# Os06g0563300, Serine/threonine protein phosphatase 2A 55 kDa regulatory subunit B alpha isoform, Oryza sativa

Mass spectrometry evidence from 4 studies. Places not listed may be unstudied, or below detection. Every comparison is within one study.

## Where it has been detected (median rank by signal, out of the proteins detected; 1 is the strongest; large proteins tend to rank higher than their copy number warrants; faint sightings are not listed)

leaf (Oryza sativa with Magnaporthe oryzae); rank 830 of 1600 (1 study)
leaf; rank 2100 of 6800 (4 studies, 1500 to 4800)
seed; rank 2200 of 6000 (1 study)